## PRP3 – Proline-rich protein 3, Arabidopsis thaliana

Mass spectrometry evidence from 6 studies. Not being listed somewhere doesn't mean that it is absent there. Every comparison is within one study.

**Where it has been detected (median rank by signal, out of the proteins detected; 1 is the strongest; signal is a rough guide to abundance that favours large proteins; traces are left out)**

  root | no. 2300 of 7100 (4 studies, 1700 to 3300)

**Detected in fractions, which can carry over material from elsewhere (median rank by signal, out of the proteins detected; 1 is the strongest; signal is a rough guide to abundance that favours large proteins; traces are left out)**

  root, plasma membrane | no. 310 of 4800 (1 study)

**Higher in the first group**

  seeds of Arabidopsis thaliana accession Col-0 | imbibed (48 h) vs after-ripened seeds, monosomal fraction | quantified only in Col IM mono (n=3)

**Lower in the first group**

  roots of 14-day-old Arabidopsis thaliana seedlings grown on MS Gelzan plates | proUBQ10::sfGFP-MfnG (OMY-producing) vs wild type | 2.9x (n=3)